## SAUSA300_2045 – HD domain protein in Staphylococcus aureus

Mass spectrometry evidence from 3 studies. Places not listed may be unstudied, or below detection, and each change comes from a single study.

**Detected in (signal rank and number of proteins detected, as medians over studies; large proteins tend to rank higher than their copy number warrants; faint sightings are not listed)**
• cultured cells  #1100 of 1900 (1 study)

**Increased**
• Staphylococcus aureus USA300 JE2 transposon mutants grown overnight in Todd Hewitt broth; Stk1 (pknB) disruption vs control sdrE disruption: 1.7× (n=4)
• secreted proteins from Staphylococcus aureus USA300 LAC cultures grown in TSB; 16 h vs 3 h of growth: 2.3× (n=4)
• Staphylococcus aureus USA300 JE2 cultures in BHI broth; cefazolin (16 µg/mL) vs untreated: 2.2× (n=3)